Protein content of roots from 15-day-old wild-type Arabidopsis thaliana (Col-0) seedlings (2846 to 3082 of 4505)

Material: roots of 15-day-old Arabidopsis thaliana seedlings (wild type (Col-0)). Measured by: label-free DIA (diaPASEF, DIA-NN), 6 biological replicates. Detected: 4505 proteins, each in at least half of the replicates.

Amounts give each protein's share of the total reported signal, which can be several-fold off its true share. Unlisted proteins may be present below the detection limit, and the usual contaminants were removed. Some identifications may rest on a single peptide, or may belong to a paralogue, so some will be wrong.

2846. Farnesylcysteine lyase (FCLY) | 39 ppm
2847. UDP-glycosyltransferase 79B9 (UGT79B9) | 39 ppm
2848. Glyceraldehyde-3-phosphate dehydrogenase GAPB, chloroplastic (GAPB) | 39 ppm
2849. Dual specificity phosphatase Cdc25 (CDC25) | 39 ppm
2850. Nuclear pore complex protein GP210 (GB210) | 39 ppm
2851. Glyceraldehyde-3-phosphate dehydrogenase GAPCP2, chloroplastic (GAPCP2) | 39 ppm
2852. B3 domain-containing transcription factor VRN1 (VRN1) | 39 ppm
2853. Sugar transport protein 4 (STP4) | 39 ppm
2854. Presequence protease 2, chloroplastic/mitochondrial (PREP2) | 39 ppm
2855. Protein TIC 40, chloroplastic (TIC40) | 39 ppm
2856. Nudix hydrolase 25 (NUDT25) | 39 ppm
2857. DEAD-box ATP-dependent RNA helicase 51 (RH51) | 39 ppm
2858. Probable protein phosphatase 2C 80 (At5g66720) | 39 ppm
2859. Probable inactive nicotinamidase At3g16190 (At3g16190) | 39 ppm
2860. Protein BOLA2 (BOLA2) | 39 ppm
2861. Aspartic proteinase NANA, chloroplast (NANA) | 39 ppm
2862. Ribose-phosphate pyrophosphokinase 3, chloroplastic (PRS3) | 39 ppm
2863. Histone deacetylase 19 (HDA19) | 39 ppm
2864. Vacuolar protein sorting-associated protein 53 A (VPS53) | 39 ppm
2865. Long chain acyl-CoA synthetase 3 (LACS3) | 38 ppm
2866. 65-kDa microtubule-associated protein 2 (MAP65-2) | 38 ppm
2867. Monothiol glutaredoxin-S12, chloroplastic (GRXS12) | 38 ppm
2868. Peroxidase 55 (PER55) | 38 ppm
2869. Protein DGS1, mitochondrial (DGS1) | 38 ppm
2870. DNA-directed RNA polymerase II subunit RPB1 (NRPB1) | 38 ppm
2871. Serine/threonine-protein kinase BSK1 (BSK1) | 38 ppm
2872. Amidophosphoribosyltransferase 1, chloroplastic (ASE1) | 38 ppm
2873. tRNA (carboxymethyluridine(34)-5-O)-methyltransferase (TRM9) | 38 ppm
2874. Brefeldin A-inhibited guanine nucleotide-exchange protein 1 (BIG1) | 38 ppm
2875. Protein C2-DOMAIN ABA-RELATED 1 (CAR1) | 38 ppm
2876. Ornithine aminotransferase, mitochondrial (DELTA-OAT) | 38 ppm
2877. Vacuolar protein sorting-associated protein 54, chloroplastic (VPS54) | 38 ppm
2878. Threonine synthase 2, chloroplastic (TS2) | 38 ppm
2879. Long chain base biosynthesis protein 1 (LCB1) | 38 ppm
2880. Cytochrome b-c1 complex subunit 10, mitochondrial (UCRY) | 38 ppm, detected in 5 of 6
2881. Thiohydroximate-O-sulfate sulfur/sulfate-lyase (nitrile-forming) NSP3 (NSP3) | 38 ppm
2882. Protein VACUOLELESS1 (VCL1) | 38 ppm
2883. Nuclear pore complex protein NUP62 (NUP62) | 38 ppm
2884. Endonuclease 5 (ENDO5) | 38 ppm
2885. Phytanoyl-CoA dioxygenase (PAHX) | 38 ppm
2886. Dirigent protein 5 (DIR5) | 38 ppm
2887. Cytoplasmic 60S subunit biogenesis factor REI1 homolog 2 (REIL2) | 38 ppm
2888. Electron transfer flavoprotein subunit beta, mitochondrial (ETFB) | 38 ppm
2889. Protein HOMOLOG OF MAMMALIAN LYST-INTERACTING PROTEIN 5 (LIP5) | 38 ppm
2890. Iron-sulfur cluster assembly protein 1 (ISU1) | 38 ppm
2891. Calcium-binding protein CML42 (CML42) | 38 ppm
2892. NifU-like protein 5, mitochondrial (NIFU5) | 38 ppm
2893. Vesicle-associated protein 1-3 (PVA13) | 38 ppm
2894. Uncharacterized protein At1g03900 (At1g03900) | 38 ppm
2895. Hexahomomethionine N-hydroxylase (CYP79F2) | 38 ppm
2896. Multiple organellar RNA editing factor 5, chloroplastic/mitochondrial (MORF5) | 38 ppm
2897. Anamorsin homolog (At5g18400) | 38 ppm
2898. Ras-related protein RABG3b (RABG3B) | 37 ppm
2899. ATP-dependent Clp protease ATP-binding subunit CLPT1, chloroplastic (CLPT1) | 37 ppm
2900. Low-temperature-induced 78 kDa protein (RD29A) | 37 ppm
2901. Transcription initiation factor IIB-1 (TFIIB1) | 37 ppm
2902. Diphosphomevalonate decarboxylase MVD2, peroxisomal (MVD2) | 37 ppm
2903. Inactive LRR receptor-like serine/threonine-protein kinase BIR2 (BIR2) | 37 ppm
2904. 1-deoxy-D-xylulose 5-phosphate reductoisomerase, chloroplastic (DXR) | 37 ppm
2905. SH3 domain-containing protein 3 (SH3P3) | 37 ppm
2906. Nucleosome assembly protein 1;3 (NAP1;3) | 37 ppm
2907. Vacuolar protein sorting-associated protein 20 homolog 1 (VPS20.1) | 37 ppm
2908. Glycerol-3-phosphate 2-O-acyltransferase 4 (GPAT4) | 37 ppm
2909. Metal tolerance protein A2 (MTPA2) | 37 ppm
2910. PRA1 family protein F3 (PRA1F3/PRA1F4) | 37 ppm
2911. Vesicle-associated protein 2-1 (PVA21) | 37 ppm
2912. Iron-sulfur cluster assembly SufBD family protein ABCI8, chloroplastic (ABCI8) | 37 ppm
2913. Actin-depolymerizing factor 1 (ADF1) | 37 ppm
2914. 109 kDa U5 small nuclear ribonucleoprotein component GFL (GFL) | 37 ppm, detected in 3 of 6
2915. Peroxisomal nicotinamide adenine dinucleotide carrier (PXN) | 37 ppm
2916. ABC transporter G family member 20 (ABCG20) | 37 ppm
2917. Flavonol synthase 3 (FLS3) | 37 ppm
2918. Probable UMP-CMP kinase 2 (UMK2) | 37 ppm
2919. Double-stranded RNA-binding protein 1 (DRB1) | 37 ppm
2920. Probable protein phosphatase 2C 59 (WIN2) | 37 ppm
2921. Probable NAD(P)H dehydrogenase (quinone) FQR1-like 1 (At4g27270) | 37 ppm
2922. Peptide methionine sulfoxide reductase A3 (MSRA3) | 37 ppm
2923. Anaerobic nitrite reductase AHB2 (AHB2) | 37 ppm
2924. Protein CONTINUOUS VASCULAR RING 1 (COV1/LCV1) | 37 ppm
2925. Kinesin-like protein KIN-UA (KINUA) | 37 ppm
2926. Adenylyl-sulfate kinase 2, chloroplastic (APK2) | 37 ppm
2927. Inositol-phosphate phosphatase (VTC4) | 37 ppm
2928. Endochitinase At2g43590 (At2g43590) | 37 ppm
2929. Receptor-like protein kinase FERONIA (FER) | 37 ppm
2930. Alpha-mannosidase 2 (GMII) | 37 ppm
2931. WD repeat-containing protein VIP3 (VIP3) | 37 ppm
2932. GDP-L-fucose synthase 1 (GER1) | 37 ppm
2933. Alpha-aminoadipic semialdehyde synthase (LKR/SDH) | 37 ppm
2934. ABC transporter G family member 6 (ABCG6) | 37 ppm
2935. Tubulin gamma-1 chain (TUBG1/TUBG2) | 37 ppm
2936. ABC transporter B family member 15 (ABCB15) | 37 ppm
2937. Nuclear-pore anchor (NUA) | 37 ppm
2938. Protein LURP-one-related 12 (At3g15810) | 37 ppm
2939. Histidinol-phosphate aminotransferase 1, chloroplastic (HISN6A/HISN6B) | 37 ppm
2940. Uridine nucleosidase 1 (URH1) | 37 ppm
2941. tRNA (guanine-N(7)-)-methyltransferase (At5g24840) | 37 ppm
2942. Putative myrosinase 6 (TGG6) | 37 ppm
2943. CBL-interacting serine/threonine-protein kinase 23 (CIPK23) | 36 ppm
2944. Vesicle transport v-SNARE 12 (VTI12) | 36 ppm
2945. Ubiquitin-conjugating enzyme E2 4 (UBC4) | 36 ppm
2946. Probable ADP-ribosylation factor GTPase-activating protein AGD6 (AGD6) | 36 ppm
2947. Acidic endochitinase (CHIB1) | 36 ppm
2948. Chloride conductance regulatory protein ICln (At5g62290) | 36 ppm
2949. UDP-glycosyltransferase 79B8 (UGT79B8) | 36 ppm
2950. Selenium-binding protein 2 (SBP2) | 36 ppm
2951. Probable pectate lyase 18 (At4g24780) | 36 ppm
2952. 2-methoxy-6-polyprenyl-1,4-benzoquinol methylase, mitochondrial (COQ5) | 36 ppm
2953. Adenine nucleotide transporter BT1, chloroplastic/mitochondrial (BT1) | 36 ppm
2954. DNA replication licensing factor MCM2 (MCM2) | 36 ppm
2955. Peptide methionine sulfoxide reductase B9 (MSRB9) | 36 ppm
2956. Mechanosensitive ion channel protein 1, mitochondrial (MSL1) | 36 ppm
2957. Uracil phosphoribosyltransferase, chloroplastic (UPP) | 36 ppm
2958. Glutamate--tRNA ligase, chloroplastic/mitochondrial (OVA3) | 36 ppm
2959. PHAF1 protein At3g51130 (At3g51130) | 36 ppm
2960. Serine carboxypeptidase-like 11 (SCPL11) | 36 ppm
2961. Multiple organellar RNA editing factor 6, mitochondrial (MORF6) | 36 ppm
2962. Serine/threonine protein phosphatase 2A 59 kDa regulatory subunit B' eta isoform (B'ETA) | 36 ppm
2963. High-affinity nitrate transporter 3.1 (NRT3.1) | 36 ppm
2964. Glycerophosphocholine acyltransferase 1 (GPC1) | 36 ppm
2965. Exocyst complex component EXO70A1 (EXO70A1) | 36 ppm
2966. AP-2 complex subunit alpha-2 (ALPHAC-AD) | 36 ppm
2967. Putative clathrin assembly protein At2g01600 (At2g01600) | 36 ppm
2968. Zeaxanthin epoxidase, chloroplastic (ZEP) | 36 ppm
2969. Protein WVD2-like 4 (WDL4) | 36 ppm
2970. Plant UBX domain-containing protein 7 (PUX7) | 36 ppm
2971. Mitochondrial fission 1 protein A (FIS1A) | 36 ppm
2972. Phospholipid-transporting ATPase 3 (ALA3) | 36 ppm
2973. Mitotic checkpoint protein BUB3.1 (BUB3.1) | 36 ppm
2974. CBS domain-containing protein CBSCBSPB3 (CBSCBSPB3) | 36 ppm
2975. Cell division control protein 48 homolog E (CDC48E) | 36 ppm
2976. Protease Do-like 9 (DEGP9) | 36 ppm
2977. Sodium/proton antiporter 1 (NHD1) | 36 ppm
2978. Arogenate dehydratase/prephenate dehydratase 2, chloroplastic (ADT2) | 36 ppm
2979. Hexosyltransferase GAUT11 (GAUT11) | 36 ppm
2980. Uncharacterized protein At4g13200, chloroplastic (At4g13200) | 36 ppm
2981. Secretory carrier-associated membrane protein 4 (SCAMP4) | 36 ppm
2982. Golgin candidate 5 (GC5) | 35 ppm
2983. Chloroplastic ATP-dependent Clp protease proteolytic subunit 1 (clpP1) | 35 ppm
2984. Probable acyl-CoA dehydrogenase IBR3 (IBR3) | 35 ppm
2985. Conserved oligomeric Golgi complex subunit 2 (COG2) | 35 ppm
2986. Protein RRC1-like (At5g10800) | 35 ppm
2987. Thioredoxin M3, chloroplastic (GAT1) | 35 ppm
2988. Cold-regulated 413 plasma membrane protein 1 (COR413PM1) | 35 ppm
2989. Protein LIGHT-DEPENDENT SHORT HYPOCOTYLS 5 (LSH5) | 35 ppm
2990. Superoxide dismutase [Fe] 2, chloroplastic (FSD2) | 35 ppm
2991. Polyribonucleotide nucleotidyltransferase 2, mitochondrial (PNP2) | 35 ppm
2992. Protein FLUORESCENT IN BLUE LIGHT, chloroplastic (FLU) | 35 ppm
2993. Serine carboxypeptidase-like 28 (SCPL28) | 35 ppm
2994. Plant UBX domain-containing protein 5 (PUX5) | 35 ppm
2995. Putative expansin-A17 (EXPA17) | 35 ppm
2996. Vacuolar sorting protein 39 (VPS39) | 35 ppm
2997. Cytochrome b5 isoform B (CYTB5-B) | 35 ppm
2998. Protein farnesyltransferase subunit beta (FTB) | 35 ppm
2999. Nudix hydrolase 19, chloroplastic (NUDT19) | 35 ppm
3000. FKBP12-interacting protein of 37 kDa (FIP37) | 35 ppm
3001. Probable protein arginine N-methyltransferase 3 (PRMT3) | 35 ppm
3002. Large ribosomal subunit protein uL16m (RPL16) | 35 ppm
3003. Cytoplasmic tRNA 2-thiolation protein 2 (CTU2) | 35 ppm
3004. Large ribosomal subunit protein uL3c (RPL3A) | 35 ppm
3005. Bystin (ENP1) | 35 ppm
3006. Ribosome-recycling factor, chloroplastic (RRF) | 35 ppm
3007. CBL-interacting serine/threonine-protein kinase 26 (CIPK26) | 35 ppm
3008. BEACH domain-containing protein C2 (BCHC2) | 35 ppm
3009. Chloroplastic import inner membrane translocase subunit HP30-1 (HP30-1) | 35 ppm
3010. Protein argonaute 4 (AGO4) | 35 ppm
3011. GDSL esterase/lipase At3g14220 (At3g14220) | 35 ppm
3012. Vacuolar protein sorting-associated protein 9A (VPS9A) | 35 ppm
3013. 2,3-bisphosphoglycerate-dependent phosphoglycerate mutase 1 (gpmA1) | 35 ppm
3014. Vesicle-associated membrane protein 727 (VAMP727) | 35 ppm
3015. Phosphoglycerate mutase-like protein 2 (At1g58280) | 35 ppm
3016. Peptidyl-prolyl cis-trans isomerase CYP71 (CYP71) | 34 ppm
3017. Glucan endo-1,3-beta-glucosidase 2 (At1g66250) | 34 ppm
3018. Beta-amylase 1, chloroplastic (BAM1) | 34 ppm
3019. Protein MODIFIED TRANSPORT TO THE VACUOLE 1 (MTV1) | 34 ppm
3020. Sphingosine-1-phosphate lyase (DPL1) | 34 ppm
3021. Transcription factor MAMYB (MAMYB) | 34 ppm
3022. Bifunctional bis(5'-adenosyl)-triphosphatase/adenylylsulfatase FHIT (FHIT) | 34 ppm
3023. ABC transporter A family member 2 (ABCA2) | 34 ppm
3024. SWI/SNF complex component SNF12 homolog (At5g14170) | 34 ppm
3025. Transcriptional corepressor LEUNIG_HOMOLOG (LUH) | 34 ppm
3026. Cyclin-dependent kinases regulatory subunit 1 (CKS1/CKS2) | 34 ppm
3027. Protein PEROXIN-4 (PEX4) | 34 ppm
3028. Membrin-11 (MEMB11) | 34 ppm
3029. Probable methyltransferase PMT18 (At1g33170) | 34 ppm
3030. E3 ubiquitin-protein ligase RING1-like (At3g19950) | 34 ppm
3031. Cystinosin homolog (At5g40670) | 34 ppm
3032. V-type proton ATPase subunit a1 (VHA-a1) | 34 ppm
3033. Exosome complex component RRP45B (RRP45B) | 34 ppm
3034. Probable acyl-activating enzyme 5, peroxisomal (AAE5) | 34 ppm
3035. Zinc finger CCCH domain-containing protein 64 (At5g56900) | 34 ppm
3036. Probable sucrose-phosphatase 1 (SPP1) | 34 ppm
3037. Chlorophyll a-b binding protein 1, chloroplastic (LHCB1.3/LHCB1.1/LHCB1.2) | 34 ppm
3038. Probable inactive lysine-specific demethylase JMJ19 (JMJ19) | 34 ppm
3039. F-box/kelch-repeat protein At1g24800 (At1g24800/At1g24881/At1g25055/…) | 34 ppm
3040. Peptidyl-prolyl cis-trans isomerase FKBP53 (FKBP53) | 34 ppm
3041. CBL-interacting serine/threonine-protein kinase 18 (CIPK18) | 34 ppm
3042. Calcium-dependent protein kinase 19 (CPK19) | 34 ppm
3043. Serine carboxypeptidase-like 12 (SCPL12) | 34 ppm
3044. Heterodimeric geranylgeranyl pyrophosphate synthase small subunit, chloroplastic (GGR) | 34 ppm
3045. Cytochrome P450 71B26 (CYP71B26) | 34 ppm
3046. Vacuolar protein sorting-associated protein 52 A (VPS52) | 34 ppm
3047. Short-chain dehydrogenase reductase 3b (SDR3b) | 34 ppm
3048. Peroxisomal membrane protein PEX14 (PEX14) | 34 ppm
3049. Nuclear pore complex protein NUP98A (NUP98A) | 34 ppm
3050. Glutaredoxin-C1 (GRXC1) | 34 ppm
3051. Serine/threonine-protein kinase BSK3 (BSK3) | 34 ppm
3052. Vacuolar protein-sorting-associated protein 37 homolog 2 (VPS37-2) | 34 ppm
3053. Outer envelope protein 64, chloroplastic (OEP64) | 34 ppm
3054. Peroxisomal OPC-8:0-CoA ligase 1 (4CLL5) | 34 ppm
3055. UDP-glycosyltransferase 91A1 (UGT91A1) | 34 ppm
3056. Magnesium-chelatase subunit ChlI-1, chloroplastic (CHLI1) | 34 ppm
3057. Cyclin-dependent kinase C-2 (CDKC-2) | 34 ppm
3058. Ferredoxin--NADP reductase, leaf isozyme 2, chloroplastic (LFNR2) | 33 ppm, detected in 5 of 6
3059. Amino acid transporter AVT1C (AVT1C) | 33 ppm
3060. 5'-3' exoribonuclease 4 (XRN4) | 33 ppm
3061. Protein TIC 22, chloroplastic (TIC22) | 33 ppm
3062. Myosin-6 (XI-2) | 33 ppm
3063. ADP-glucose phosphorylase (At5g18200) | 33 ppm
3064. Transport inhibitor response 1-like protein (At5g49980) | 33 ppm
3065. TOM1-like protein 6 (TOL6) | 33 ppm
3066. Calcium-transporting ATPase 3, endoplasmic reticulum-type (ECA3) | 33 ppm
3067. Protein PIR (PIR) | 33 ppm
3068. Uncharacterized protein At2g39795, mitochondrial (At2g39795) | 33 ppm
3069. Protein EDS1 (EDS1) | 33 ppm
3070. Polyadenylate-binding protein RBP47C (RBP47C) | 33 ppm
3071. Vacuolar protein sorting-associated protein 26B (VPS26B) | 33 ppm
3072. Pectin acetylesterase 5 (PAE5) | 33 ppm
3073. Probable ADP-ribosylation factor At2g15310 (At2g15310) | 33 ppm
3074. Uroporphyrinogen decarboxylase 2, chloroplastic (HEME2) | 33 ppm
3075. NADH dehydrogenase [ubiquinone] 1 alpha subcomplex subunit 13-A (MEE4) | 33 ppm
3076. Cell division protein FtsY homolog, chloroplastic (CPFTSY) | 33 ppm
3077. Nuclear pore complex protein NUP205 (NUP205) | 33 ppm
3078. Plasmodesmata-located protein 5 (PDLP5) | 33 ppm
3079. Serine/arginine-rich splicing factor RS2Z32 (RS2Z32) | 33 ppm
3080. Conserved oligomeric Golgi complex subunit 4 (COG4) | 33 ppm
3081. Malate dehydrogenase [NADP], chloroplastic (At5g58330) | 33 ppm
3082. Early nodulin-like protein 19 (ENODL19) | 33 ppm